# DNA-directed DNA/RNA polymerase mu (POLM) in Homo sapiens

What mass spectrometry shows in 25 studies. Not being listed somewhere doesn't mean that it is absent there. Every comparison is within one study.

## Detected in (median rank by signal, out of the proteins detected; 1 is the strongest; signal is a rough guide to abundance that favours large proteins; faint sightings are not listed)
MD55A3 cells | #1800 of 7700 (1 study)
hESC-derived organoids | #3300 of 7200 (1 study)
Jurkat cells | #4400 of 7500 (5 studies, 4100 to 5100)
SK-MEL-2 cells | #4900 of 8000 (1 study)
cancer cell lines | #5100 of 7300 (1 study)
induced pluripotent stem cells | #5400 of 8000 (1 study)
HEK293 cells | #7500 of 11000 (1 study)
LS180 cells | #7600 of 11000 (1 study)

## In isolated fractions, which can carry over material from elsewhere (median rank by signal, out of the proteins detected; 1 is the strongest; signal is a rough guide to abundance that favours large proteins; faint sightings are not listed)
engineered vascular tissue, ECM-enriched extract (guanidine) | #1300 of 7800 (1 study)
engineered vascular tissue, soluble extract | #1800 of 8100 (1 study)

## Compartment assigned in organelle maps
nucleus | U2OS cells

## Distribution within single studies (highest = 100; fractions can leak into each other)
SK-BR-3 cells 100, MCF7 cells 71, HCC70 cells 65, HCC1187 cells 60, down to HCC1937 cells 56
Jurkat cells 100, SK-N-AS cells 42, CAL-33 cells 34, HEK293T cells 21

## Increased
human HL-60 acute myeloid leukemia cells | venetoclax-azacitidine resistant subline vs parental | 2x (n=4)
human OCI-Ly8 diffuse large B cell lymphoma cells | DOT1L inhibitor plus EZH2 inhibitor vs DMSO | 1.6x (n=4)
human SW620 colorectal adenocarcinoma cells vs human SW480 colorectal adenocarcinoma cells | SW620 vs SW480 cells | 2x (n=3)

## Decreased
primary B cells isolated from human peripheral blood and cultured | EBV infection (4 days) vs uninfected | 1.6x (n=3)
primary B cells isolated from human peripheral blood and cultured | EBV infection (7 days) vs uninfected | 1.7x (n=3)
primary B cells isolated from human peripheral blood and cultured | EBV infection (14 days) vs uninfected | 1.7x (n=3)
human MDA-MB-231 breast cancer cells | palbociclib (7 days) vs DMSO, in serum-containing medium | 1.3x (n=2)
human MDA-MB-231 breast cancer cells | palbociclib (7 days) vs DMSO, serum-free medium for the last 24 h | 1.4x (n=3)
human PANC-1 pancreatic cancer cells | RMC-7977 (168 h) vs DMSO | 2.4x (n=3)
in vitro differentiated human SGBS adipocytes | 10 µM TBBPA vs DMSO (8 days) | 2.1x (n=4)
in vitro differentiated human SGBS adipocytes | 10 µM TCBPA vs DMSO (8 days) | 1.7x (n=4)

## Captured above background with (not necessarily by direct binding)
lysates of interferon-treated, differentiated HBV-replicating HepG2H1.3 cells, pulled down with streptavidin beads | double-stranded DNA oligomer 033 pull-down vs beads only | quantified only in dsDNA 033 (n=4)

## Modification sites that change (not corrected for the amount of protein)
S12 phosphorylation (Q9NP87): human RPE-1 retinal pigment epithelial cells | kinase-dead DYRK1A(K188R)-SFB vs wild-type DYRK1A-SFB overexpression | 1.3x lower (n=4)
S12 phosphorylation (Q9NP87): differentiated human SGBS adipocytes at day 12 | 2 µM rosiglitazone vs solvent control | 2.3x higher (n=4)
S14 phosphorylation (Q9NP87): human ML-1 cells | 10% serum (10 min) vs untreated | 30x higher (n=4)
S235 phosphorylation (Q9H980): human pluripotent stem cells differentiating into cerebral organoids | 1 day vs 0 min of differentiation | 1.3x lower (n=4)
S235 phosphorylation (Q9H980): human pluripotent stem cells differentiating into cerebral organoids | 4 days vs 0 min of differentiation | 1.4x lower (n=4)
S235 phosphorylation (Q9H980): human pluripotent stem cells differentiating into cerebral organoids | 8 days vs 0 min of differentiation | 1.5x lower (n=4)
Y362 phosphorylation (Q9NP87): human BT-474 cells | 10% serum (10 min) vs untreated | 2.4x lower (n=4)